# Oryza sativa Os10g0321700, Os10g0321700 protein [Q0IYG0]

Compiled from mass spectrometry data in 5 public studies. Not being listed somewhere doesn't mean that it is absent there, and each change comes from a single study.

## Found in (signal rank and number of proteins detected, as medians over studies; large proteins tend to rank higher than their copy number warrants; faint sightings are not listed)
- cultured cells: rank 670 of 1900 (1 study)
- seed: rank 1500 of 6000 (1 study)
- leaf: rank 2100 of 7800 (3 studies, 1700 to 2700)
- seedling: rank 2000 of 4200 (1 study)